Title: GLYMA_03G123100 (PsbP C-terminal domain-containing protein) in Glycine max

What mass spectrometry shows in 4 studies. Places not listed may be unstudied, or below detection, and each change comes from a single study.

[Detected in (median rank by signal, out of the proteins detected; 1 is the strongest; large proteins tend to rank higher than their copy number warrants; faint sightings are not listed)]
leaf; no. 570 of 1900 (3 studies, 460 to 1000)
leaf (Glycine max with Tetranychus urticae); no. 570 of 840 (1 study)

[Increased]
Tetranychus urticae infestation (21 days) vs not infested [leaves of soybean plants (Glycine max)]: 2.1x (n=3)